# diablob (Direct IAP-binding protein with low pI), Danio rerio

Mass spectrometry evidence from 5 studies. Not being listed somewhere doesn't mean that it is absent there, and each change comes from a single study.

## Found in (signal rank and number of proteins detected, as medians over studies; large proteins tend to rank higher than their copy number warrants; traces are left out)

- PAC2 cells — no. 2500 of 6400 (1 study)
- liver — no. 2300 of 5200 (1 study)
- ventricle — no. 2300 of 5000 (1 study)
- atrium — no. 2500 of 5300 (1 study)
- sperm — no. 2500 of 4700 (1 study)
- larval trunk — no. 3200 of 5700 (1 study)

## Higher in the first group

- zebrafish PAC2 embryonic cell line cultured cells | day 14 (stationary phase) vs day 8 (exponential phase) | 1.5-fold (n=4)